== GCSH Glycine cleavage system H protein, mitochondrial, Gallus gallus ==

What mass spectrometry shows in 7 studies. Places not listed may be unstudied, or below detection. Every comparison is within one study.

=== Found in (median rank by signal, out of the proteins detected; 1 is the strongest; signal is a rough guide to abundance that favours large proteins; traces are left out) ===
* liver: #330 of 3300 (2 studies, 130 to 540)
* bursa of Fabricius (Gallus gallus with Reticuloendotheliosis virus): #1700 of 5600 (1 study)
* midbrain: #2200 of 5800 (1 study)
* brain: #2600 of 6300 (1 study)
* DT40 cells: #2600 of 5100 (2 studies, 2400 to 2700)